Sus scrofa FERMT2 (FERM domain containing kindlin 2)

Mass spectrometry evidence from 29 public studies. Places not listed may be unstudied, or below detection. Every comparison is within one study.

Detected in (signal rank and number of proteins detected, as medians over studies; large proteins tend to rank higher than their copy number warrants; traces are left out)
artery — no. 75 of 2100 (1 study)
lung lower lobe — no. 150 of 3200 (1 study)
lung upper lobe — no. 160 of 2900 (1 study)
lung — no. 240 of 4600 (1 study)
lung — no. 280 of 4200 (2 studies, 230 to 330)
left atrium — no. 360 of 5200 (1 study)
small intestine submucosa — no. 180 of 1300 (1 study)
heart — no. 200 of 1400 (1 study)
right atrium — no. 450 of 5200 (1 study)
right ventricle — no. 460 of 5000 (1 study)
kidney — no. 400 of 3300 (1 study)
left ventricle — no. 540 of 5000 (1 study)
jejunum (Sus scrofa domesticus with Porcine epidemic diarrhea virus) — no. 280 of 1300 (1 study)
longissimus dorsi muscle — no. 650 of 5100 (1 study)
jejunum — no. 340 of 1300 (1 study)
heart left ventricle — no. 500 of 2400 (2 studies, 410 to 580)
glomerulus — no. 440 of 1400 (1 study)
liver — no. 740 of 3700 (2 studies, 600 to 870)
breast — no. 580 of 2200 (1 study)
endometrium — no. 1000 of 5100 (1 study)
airway leukocytes — no. 820 of 2400 (1 study)
anterior pituitary cells — no. 1400 of 6400 (1 study)
cecum — no. 1100 of 3500 (1 study)
cerebral cortex — no. 1300 of 4600 (1 study)
proximal colon — no. 1100 of 3500 (1 study)
caudate nucleus — no. 1400 of 5100 (1 study)
heart — no. 960 of 2400 (1 study)
pituitary gland — no. 1700 of 6400 (1 study)
distal colon — no. 1400 of 3200 (1 study)
skeletal muscle — no. 1400 of 3000 (1 study)
vocal fold — no. 1000 of 1600 (1 study)
pancreas — no. 2100 of 6500 (2 studies, 2000 to 2200)
stomach pylorus — no. 1600 of 3000 (1 study)
jejunum — no. 1800 of 3500 (1 study)
granulosa cells — no. 1900 of 3700 (2 studies, 1800 to 2000)
peripheral blood mononuclear cells — no. 1900 of 2800 (1 study)
ileum — no. 2100 of 3300 (1 study)

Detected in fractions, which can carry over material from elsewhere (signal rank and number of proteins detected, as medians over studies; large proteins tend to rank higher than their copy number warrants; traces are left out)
artery, decellularized extracellular matrix — no. 84 of 2400 (1 study)

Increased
360 days vs 60 days of age — backfat of Ningxiang barrow pigs — 1.5-fold (n=3)

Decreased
6 months vs 0 months old, large-body Lijiang pigs — longissimus dorsi muscle of large-body Lijiang pigs — 1.9-fold (n=3)